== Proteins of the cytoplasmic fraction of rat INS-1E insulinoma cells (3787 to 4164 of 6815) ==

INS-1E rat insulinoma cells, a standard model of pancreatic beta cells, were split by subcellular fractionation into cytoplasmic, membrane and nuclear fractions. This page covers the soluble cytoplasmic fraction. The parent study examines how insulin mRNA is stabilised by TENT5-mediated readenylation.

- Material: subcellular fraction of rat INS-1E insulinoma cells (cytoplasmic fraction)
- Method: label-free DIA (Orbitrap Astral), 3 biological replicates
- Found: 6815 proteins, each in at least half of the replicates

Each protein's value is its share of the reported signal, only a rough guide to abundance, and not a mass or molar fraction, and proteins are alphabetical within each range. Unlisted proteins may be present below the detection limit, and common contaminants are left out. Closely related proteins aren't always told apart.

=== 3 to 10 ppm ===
AABR07046707.1 (Double-stranded RNA-binding protein Staufen homolog 2); Abcc8 (ATP-binding cassette sub-family C member 8); Actr6 (Actin related protein 6); Actr8 (Actin related protein 8); Adss1 (Adenylosuccinate synthetase isozyme 1); Agap1 (ArfGAP with GTPase domain, ankyrin repeat and PH domain 1); Alkbh5 (RNA demethylase ALKBH5); Ammecr1 (AMMECR nuclear protein 1); Ankrd49 (Ankrd49 protein); Ap1s1 (AP complex subunit sigma); Ap5b1 (AP-5 complex subunit beta-1); Arhgap27 (Rho GTPase activating protein 27); Arhgef10 (Rho guanine nucleotide exchange factor 10); Arr3 (Arrestin-C); Asah1 (Acid ceramidase); Atf1 (Activating transcription factor 1); Atf7 (Cyclic AMP-dependent transcription factor ATF-7); Atp2b2 (Calcium-transporting ATPase); Atp2b3 (Calcium-transporting ATPase); Atp6v1f (V-type proton ATPase subunit F); Aurka (Aurora kinase A); Bag4 (BAG cochaperone 4); Basp1 (Brain abundant, membrane attached signal protein 1).
Bbs10 (Bardet-Biedl syndrome 10); Bbs7 (Bardet-Biedl syndrome 7); Bcl2l13 (Bcl2-like 13); Bex2 (Protein BEX2); Bicd2 (BICD cargo adaptor 2); Bmal1 (Basic helix-loop-helix ARNT-like protein 1); Bpnt2 (Golgi-resident adenosine 3',5'-bisphosphate 3'-phosphatase); Camk2d (calcium/calmodulin-dependent protein kinase); Capn15 (Calpain-15); Ccdc115 (Vacuolar ATPase assembly protein VMA22); Ccdc117 (Coiled-coil domain-containing protein 117); Ccdc12 (Coiled-coil domain containing 12); Ccdc22 (Coiled-coil domain-containing protein 22); Ccne1 (G1/S-specific cyclin-E1); Ccnt1 (Cyclin-T1); Cdc20 (Cell division cycle protein 20 homolog); Celf5 (CUGBP, Elav-like family member 5); Cep170b (Centrosomal protein 170B); Cep85 (Centrosomal protein 85); Cfap298 (Cilia and flagella associated protein 298); Chlsn (Cholesin); Chtf18 (Chromosome transmission fidelity factor 18); Cic (Protein capicua homolog).
Clcn3 (Chloride channel protein); Cltrn (Collectrin); Cnpy2 (Canopy FGF signaling regulator 2); Commd7 (COMM domain containing 7); Cpsf2 (Cleavage and polyadenylation specificity factor subunit 2); Ctnnal1 (Alpha-catulin); Ctsb (Cathepsin B); Ctsf (Cathepsin F); Cul7 (Cullin 7); Cxadrl1 (Coxsackie virus and adenovirus receptor-like 1); Cyria (CYFIP related Rac1 interactor A); Dalrd3 (DALR anticodon-binding domain-containing protein 3); Dcaf15 (DDB1 and CUL4 associated factor 15); Dctd (Deoxycytidylate deaminase); Dennd10 (DENN domain containing 10); Dennd11 (DENN domain-containing protein 11); Dguok (Deoxyguanosine kinase); Dhrs7b (Dehydrogenase/reductase SDR family member 7B); Diaph3 (Protein diaphanous homolog 3); Diras2 (DIRAS family GTPase 2); Dlgap5 (DLG associated protein 5); Dmwd (DM1 locus, WD repeat containing); Dna2 (DNA replication ATP-dependent helicase/nuclease).
Dnaaf2 (Protein kintoun); Dnajb4 (DnaJ heat shock protein family (Hsp40) member B4); Dscc1 (Sister chromatid cohesion protein DCC1); Dtwd1 (tRNA-uridine aminocarboxypropyltransferase 1); Dtwd2 (tRNA-uridine aminocarboxypropyltransferase); Dus1l (tRNA-dihydrouridine(16/17) synthase); Eef1akmt1 (EEF1A lysine methyltransferase 1); Eif4enif1 (Eukaryotic translation initiation factor 4E nuclear import factor 1); Elac1 (Zinc phosphodiesterase ELAC protein 1); Elmo3 (Engulfment and cell motility protein 3); Eml1 (Echinoderm microtubule-associated protein-like 1); Enc1 (Ectodermal-neural cortex 1); Enpp2 (Autotaxin); Eola2 (Endothelium and lymphocyte associated ASCH domain 2); Epb41 (Protein 4.1); Epcam (Epithelial cell adhesion molecule); Epm2a (Laforin); Erap1 (Aminopeptidase); Ercc4 (DNA repair endonuclease XPF); Ercc5 (ERCC excision repair 5, endonuclease); Erf (Ets2 repressor factor); Ergic1 (Endoplasmic reticulum-Golgi intermediate compartment protein); Esf1 (ESF1 homolog).
Espl1 (separase); Exosc1 (Exosome complex component CSL4); Exosc2 (Exosome complex component RRP4); Exosc7 (Ribosomal RNA-processing protein 42); Exosc8 (Ribosomal RNA-processing protein 43); Fahd2a (Oxaloacetate tautomerase Fahd2a, mitochondrial); Fam110b (Protein FAM110B); Fam118a (Family with sequence similarity 118, member A); Fam169a (Family with sequence similarity 169, member A); Fam234b (Protein FAM234B); Fam241b (Family with sequence similarity 241 member B); Fbxo4 (F-box only protein 4); Fbxo42 (F-box protein 42); Fem1a (Protein fem-1 homolog A); Fhdc1 (FH2 domain-containing protein 1); Fhl1 (Four and a half LIM domains protein 1); Fig4 (FIG4 phosphoinositide 5-phosphatase); Fignl1 (Fidgetin-like protein 1); Flcn (Folliculin); Fpgs (tetrahydrofolate synthase); Frmd4b (FERM domain containing 4B); Fth1 (Ferritin heavy chain); Ftsj3 (pre-rRNA 2'-O-ribose RNA methyltransferase FTSJ3).
Fuca1 (Tissue alpha-L-fucosidase); Fundc2 (FUN14 domain-containing protein 2); Gamt (Guanidinoacetate N-methyltransferase); Garem1 (GRB2 associated regulator of MAPK1 subtype 1); Gca (Grancalcin); Gemin4 (Gem (nuclear organelle) associated protein 4); Gid8 (GID complex subunit 8 homolog); Gna11 (Guanine nucleotide-binding protein subunit alpha); Gnai3 (Guanine nucleotide-binding protein G(i) subunit alpha-3); Gnb1 (Guanine nucleotide-binding protein G(I)/G(S)/G(T) subunit beta-1); Gng12 (Guanine nucleotide-binding protein subunit gamma); Gng4 (Guanine nucleotide-binding protein subunit gamma); Gnl3l (G protein nucleolar 3 like); Gns (N-acetylglucosamine-6-sulfatase); Golph3 (Golgi phosphoprotein 3); Golph3l (Golgi phosphoprotein 3-like); Gorasp2 (Golgi reassembly stacking protein 2); Gpcpd1 (Glycerophosphocholine phosphodiesterase GPCPD1); Gps2 (G protein pathway suppressor 2); Grk6 (G protein-coupled receptor kinase); Grpel1 (GrpE protein homolog 1, mitochondrial); Gstcd (Glutathione S-transferase C-terminal domain-containing protein); Gtf2i (General transcription factor II-I).
Gys1 (Glycogen [starch] synthase, muscle); Hap1 (Huntingtin-associated protein 1); Haus1 (HAUS augmin-like complex subunit 1); Hdac7 (Histone deacetylase); Hepacam2 (HEPACAM family member 2); Hibch (3-hydroxyisobutyryl-CoA hydrolase); Hmgn2 (Non-histone chromosomal protein HMG-17); Hnf1a (Hepatocyte nuclear factor 1-alpha); Homer2 (Homer protein homolog 2); Ift70b (Intraflagellar transport protein 70B); Igf2r (Insulin-like growth factor 2 receptor); Ilrun (Protein ILRUN); Ints4 (Integrator complex subunit 4); Iqsec2 (IQ motif and Sec7 domain ArfGEF 2); Itgb1 (Integrin beta); Iws1 (Interacts with SUPT6H, CTD assembly factor 1); Katnip (Katanin interacting protein); Kcnab2 (Voltage-gated potassium channel subunit beta-2); Kctd17 (Potassium channel tetramerization domain containing 17); Kctd3 (Potassium channel tetramerization domain containing 3); Kdm4a (Lysine-specific demethylase 4A); Kin (DNA/RNA-binding protein KIN17); Klc3 (Kinesin light chain 3).
Klhdc8a (Kelch domain containing 8A); Klhl8 (Kelch-like family member 8); Lacc1 (Laccase domain containing 1); Lamp1 (Lysosome-associated membrane glycoprotein 1); Lamp2 (Lysosome-associated membrane glycoprotein 2); Limch1 (LIM and calponin homology domains 1); Lmbrd2 (LMBR1 domain containing 2); Lnpep (Leucyl-cystinyl aminopeptidase); LOC120102351 (RING1 and YY1 binding protein); Lrpap1 (Alpha-2-macroglobulin receptor-associated protein); Lss (Lanosterol synthase); Lztr1 (Leucine zipper like post translational regulator 1); Macir (Macrophage immunometabolism regulator); Manf (Mesencephalic astrocyte-derived neurotrophic factor); Marf1 (Meiosis regulator and mRNA stability factor 1); Mastl (Serine/threonine-protein kinase greatwall); Mdc1 (Mediator of DNA damage checkpoint protein 1); Mdn1 (Midasin); Me2 (Malic enzyme); Meaf6 (Chromatin modification-related protein MEAF6); Med30 (Mediator of RNA polymerase II transcription subunit 30); Mef2a (Myocyte enhancer factor 2a); Met (Hepatocyte growth factor receptor).
Micall2 (MICAL-like 2); Minpp1 (Multiple inositol polyphosphate phosphatase 1); Mkrn2os (MKRN2 opposite strand); Mnd1 (Meiotic nuclear division protein 1 homolog); Mon1a (Vacuolar fusion protein MON1 homolog); Mrc2 (C-type mannose receptor 2); Mta3 (Metastasis associated 1 family, member 3); Mtcl2 (Microtubule crosslinking factor 2); Mtmr12 (Myotubularin-related protein 12); Mtx3 (Metaxin); Mydgf (Myeloid-derived growth factor); Myo15b (Myosin XVB); Myo16 (Unconventional myosin-XVI); Naa40 (N-alpha-acetyltransferase 40); Nab2 (Ngfi-A binding protein 2); Nbr1 (NBR1, autophagy cargo receptor); Nckipsd (NCK interacting protein with SH3 domain); Ncoa1 (Nuclear receptor coactivator); Ncoa2 (Nuclear receptor coactivator); Neurl4 (Neuralized-like protein 4); Nfatc2ip (NFATC2-interacting protein); Nfkb2 (Nuclear factor NF-kappa-B p100 subunit); Nlrx1 (NLR family member X1).
Nol10 (Nucleolar protein 10); Nol11 (Nucleolar protein 11); Nol4 (Nucleolar protein 4); Nol7 (Nucleolar protein 7); Nolc1 (Nucleolar and coiled-body phosphoprotein 1); Nop58 (Nucleolar protein 58); Nr2c2 (Nuclear receptor subfamily 2, group C, member 2); Ntaq1 (Protein N-terminal glutamine amidohydrolase); Nudt16l1 (Tudor-interacting repair regulator protein); Nuf2 (Kinetochore protein Nuf2); Ofd1 (Ofd1 centriole and centriolar satellite protein); Osbpl7 (Oxysterol-binding protein); Otud7a (ubiquitinyl hydrolase 1); Oxct1 (Succinyl-CoA:3-ketoacid coenzyme A transferase 1, mitochondrial); Pald1 (Paladin); Pan2 (PAN2-PAN3 deadenylation complex catalytic subunit Pan2); Pard3 (Partitioning defective 3 homolog); Pcf11 (Pre-mRNA cleavage complex 2 protein Pcf11); Pclo (Protein piccolo); Pcyt1b (choline-phosphate cytidylyltransferase); Pde1b (Dual specificity calcium/calmodulin-dependent 3',5'-cyclic nucleotide phosphodiesterase 1B); Pds5a (Sister chromatid cohesion protein PDS5 homolog A); Pdzd11 (PDZ domain containing 11).
Pdzrn4 (PDZ domain containing RING finger 4); Pex1 (Peroxisomal ATPase PEX1); Pex5l (Peroxisomal biogenesis factor 5-like); Phkb (Phosphorylase b kinase regulatory subunit); Pi4ka (Phosphatidylinositol 4-kinase alpha); Pias2 (Protein inhibitor of activated STAT, 2); Pip5k1b (Phosphatidylinositol 4-phosphate 5-kinase type-1 beta); Pitrm1 (Presequence protease, mitochondrial); Pla2g6 (85/88 kDa calcium-independent phospholipase A2); Plek2 (Pleckstrin-2); Plekha5 (Pleckstrin homology domain containing A5); Plekhd1 (Pleckstrin homology domain-containing family D member 1); Plp2 (Proteolipid protein 2); Pnpla2 (Patatin-like phospholipase domain-containing protein 2); Polr1b (DNA-directed RNA polymerase subunit beta); Polr3b (DNA-directed RNA polymerase subunit beta); Pop4 (Ribonuclease P protein subunit p29); Ppil2 (Peptidylprolyl isomerase like 2); Ppil3 (Peptidyl-prolyl cis-trans isomerase-like 3); Ppil4 (Peptidyl-prolyl cis-trans isomerase); Ppwd1 (Peptidylprolyl isomerase domain and WD repeat-containing protein 1); Prag1 (Inactive tyrosine-protein kinase PRAG1); Prcc (Proline rich mitotic checkpoint control factor).
Prkdc (DNA-dependent protein kinase catalytic subunit); Prpf18 (Pre-mRNA-splicing factor 18); Prr14l (Proline rich 14-like); Prr5 (Proline-rich protein 5); Prss53 (vitamin-K-epoxide reductase (warfarin-sensitive)); Prune2 (Protein prune homolog 2); Prxl2b (Prostamide/prostaglandin F synthase); Psmb10 (Proteasome subunit beta type-10); Ptges3l (Prostaglandin E synthase 3 like); Ptk7 (Inactive tyrosine-protein kinase 7); Rab34 (Ras-related protein Rab-34); Rad17 (Cell cycle checkpoint protein RAD17); Rad50 (DNA repair protein RAD50); Ralb (Ras-related protein Ral-B); Ralgdsl2 (Ral guanine nucleotide dissociation stimulator like 2); Rasal2 (RAS protein activator like 2); Rassf8 (Ras association domain family member 8); Raver1 (Ribonucleoprotein PTB-binding 1); Rbm47 (RNA-binding protein 47); Rcbtb1 (RCC1 and BTB domain-containing protein 1); Rcor2 (REST corepressor 2); Reep3 (Receptor expression-enhancing protein); Repin1 (DNA-binding protein REPIN1).
Rfx6 (DNA-binding protein RFX6); Rgs7 (Regulator of G-protein signaling 7); Rims2 (Regulating synaptic membrane exocytosis 2); Ripk2 (Receptor-interacting serine/threonine-protein kinase 2); Rit2 (GTP-binding protein Rit2); Rnaseh2a (Ribonuclease H2 subunit A); Rnf2 (E3 ubiquitin-protein ligase RING2); Rtf2 (Replication termination factor 2); Rttn (Rotatin); Rufy2 (RUN and FYVE domain containing 2); Samd9 (Sterile alpha motif domain containing 9); Sapcd2 (Suppressor APC domain containing 2); Scai (Protein SCAI); Scg2 (Secretogranin-2); Scg3 (Secretogranin-3); Secisbp2 (Selenocysteine insertion sequence-binding protein 2); Setbp1 (SET binding protein 1); Sgk3 (Serine/threonine-protein kinase Sgk3); Shcbp1 (SHC SH2 domain-binding protein 1); Sirt6 (protein acetyllysine N-acetyltransferase); Slc12a9 (Solute carrier family 12 member 9); Slc7a14 (Solute carrier family 7, member 14); Slfn13 (Schlafen family member 13).
Smarcal1 (SWI/SNF-related matrix-associated actin-dependent regulator of chromatin subfamily A-like protein 1); Smarce1 (SWI/SNF-related matrix-associated actin-dependent regulator of chromatin subfamily E member 1); Smg9 (Nonsense-mediated mRNA decay factor SMG9); Snap25 (Synaptosomal-associated protein 25); Snap47 (Synaptosomal-associated protein 47); Sntb2 (Beta-2-syntrophin); Snx7 (Sorting nexin 7); Snx8 (Sorting nexin 8); Sowahb (Sosondowah ankyrin repeat domain family member B); Spg11 (SPG11 vesicle trafficking associated, spatacsin); Sptbn2 (Spectrin beta chain, non-erythrocytic 2); Sqor (Sulfide:quinone oxidoreductase, mitochondrial); Src (Proto-oncogene tyrosine-protein kinase Src); Stag2 (Cohesin subunit SA); Stx12 (Syntaxin-12); Stx8 (Syntaxin-8); Surf4 (Surfeit locus protein 1); Szrd1 (SUZ RNA-binding domain-containing); Taf4 (TATA-box binding protein associated factor 4); Tango2 (Transport and golgi organization 2 homolog); Taok2 (non-specific serine/threonine protein kinase); Tbc1d2 (TBC1 domain family member 2A); Tbc1d2b (TBC1 domain family, member 2B).
Tceal1 (Transcription elongation factor A protein-like 1); Tceanc (Transcription elongation factor A N-terminal and central domain containing); Tcn2 (Transcobalamin-2); Tdrd3 (Tudor domain-containing protein 3); Tfip11 (Tuftelin-interacting protein 11); Tgfbrap1 (Transforming growth factor, beta receptor associated protein 1); Thoc6 (THO complex subunit 6 homolog); Thy1 (Thy-1 membrane glycoprotein); Tiam1 (TIAM Rac1 associated GEF 1); Tk1 (Thymidine kinase); Tm9sf2 (Transmembrane 9 superfamily member 2); Tnrc6a (Trinucleotide repeat containing adaptor 6A); Tomm70 (Mitochondrial import receptor subunit TOM70); Top2a (DNA topoisomerase 2); Tp53bp1 (TP53-binding protein 1); Tprg1l (Tumor protein p63-regulated gene 1-like protein); Trim26 (Tripartite motif-containing 26); Trim27 (RING-type E3 ubiquitin transferase); Trim44 (Tripartite motif-containing protein 44); Trim46 (Tripartite motif-containing protein 46); Trim5 (Tripartite motif-containing 5); Trmt10a (tRNA methyltransferase 10 homolog A); Trmt13 (tRNA:m(4)X modification enzyme TRM13).
Trmt1l (tRNA (guanine(27)-N(2))-dimethyltransferase); Tsc22d1 (TSC22 domain family protein 1); Tsc22d2 (TSC22 domain family, member 2); Tsen2 (tRNA-splicing endonuclease subunit Sen2); Tspyl4 (TSPY-like 4); Ttpal (Alpha tocopherol transfer protein like); Tvp23b (Golgi apparatus membrane protein TVP23 homolog); Ubxn4 (UBX domain-containing protein 4); Ufsp1 (UFM1-specific peptidase 1); Ulk1 (Serine/threonine-protein kinase); Upf3b (UPF3B, regulator of nonsense mediated mRNA decay); Usp35 (ubiquitinyl hydrolase 1); Usp39 (Ubiquitin carboxyl-terminal hydrolase 39); Usp54 (Ubiquitin carboxyl-terminal hydrolase 54); Uxt (Protein UXT); Vamp8 (Vesicle-associated membrane protein 8); Vti1b (Vesicle transport through interaction with t-SNAREs homolog 1B); Wbp4 (WW domain-binding protein 4); Wdr19 (WD repeat-containing protein 19); Wdr36 (WD repeat domain 36); Wdr41 (WD repeat-containing protein 41); Wdr62 (WD repeat domain 62); Wdr82 (WD repeat domain 82).
Whamm (WASP homolog associated with actin, golgi membranes and microtubules); Wsb2 (WD repeat and SOCS box-containing 2); Yod1 (Ubiquitin thioesterase OTU1); Zc3h7a (Zinc finger CCCH type containing 7 A); Zc3h7b (Zinc finger CCCH-type containing 7B); Zc3hc1 (Zc3hc1 protein); Zfp277 (Zinc finger protein 277); Zmiz2 (Zinc finger, MIZ-type containing 2); Zmym3 (Zinc finger MYM-type containing 3); Znf24 (Zinc finger protein 24).